== Glycine max LOC100799903, AB hydrolase-1 domain-containing protein ==

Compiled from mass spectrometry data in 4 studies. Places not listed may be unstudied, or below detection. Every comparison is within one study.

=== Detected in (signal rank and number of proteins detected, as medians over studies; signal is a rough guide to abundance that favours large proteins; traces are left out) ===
• seed | no. 1100 of 3500 (1 study)
• root | no. 1800 of 5500 (1 study)
• alternative protein food | no. 1700 of 4300 (1 study)
• leaf | no. 4900 of 7200 (1 study)